# Drosophila melanogaster Amun – Amun, isoform A [Q9VYV4]

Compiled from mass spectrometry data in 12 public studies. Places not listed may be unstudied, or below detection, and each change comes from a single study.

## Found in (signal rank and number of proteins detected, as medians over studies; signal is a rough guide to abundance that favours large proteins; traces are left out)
embryo — #220 of 1600 (1 study)
S2R+ cells — #1000 of 4200 (1 study)
S2 cells (Drosophila melanogaster with Cricket paralysis virus) — #620 of 1400 (1 study)
S2 cells — #630 of 1400 (1 study)
prepupa — #1600 of 6900 (1 study)
testis — #1600 of 5700 (1 study)
larva — #1900 of 5100 (2 studies, 1700 to 2100)
head — #2400 of 5300 (3 studies, 1700 to 2600)
whole body — #2700 of 4900 (2 studies, 1400 to 4000)

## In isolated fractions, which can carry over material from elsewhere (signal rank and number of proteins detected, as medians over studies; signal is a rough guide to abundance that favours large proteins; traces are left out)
L2-4 cells, final pellet — #360 of 3300 (1 study)
L2-4 cells, soluble nuclear extract — #640 of 3800 (1 study)
L2-4 cells, chromatin — #800 of 3400 (1 study)
L2-4 cells, membranes — #1000 of 3900 (1 study)
L2-4 cells, cytoplasm — #950 of 3300 (1 study)

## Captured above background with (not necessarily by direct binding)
NeutrAvidin pull-downs of biotinylated proteins from fat body of Drosophila melanogaster larvae 6 h after wing imaginal disc ablation; ER BirA*G3-ER vs cytosolic V5-TurboID labeling: 4.4x (n=3)